== TG 18:1_20:1_22:3 ==

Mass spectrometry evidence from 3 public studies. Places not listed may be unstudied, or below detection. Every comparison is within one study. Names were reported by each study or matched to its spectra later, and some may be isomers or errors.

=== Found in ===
• Abram cells (Canis lupus familiaris) — 1 study
• Angus cells (Canis lupus familiaris) — 1 study
• C2 cells (Canis lupus familiaris) — 1 study
• CML6M cells (Canis lupus familiaris) — 1 study
• CMT12 cells (Canis lupus familiaris) — 1 study
• CMT27 cells (Canis lupus familiaris) — 1 study
• D17 cells (Canis lupus familiaris) — 1 study
• Gracie cells (Canis lupus familiaris) — 1 study
• Jones cells (Canis lupus familiaris) — 1 study
• Moresco cells (Canis lupus familiaris) — 1 study
• Nike cells (Canis lupus familiaris) — 1 study
• Yamane cells (Canis lupus familiaris) — 1 study
• dedifferentiated liposarcoma cells (Homo sapiens) — 1 study
• liver (Mus musculus) — 1 study
• liver tumor (Mus musculus) — 1 study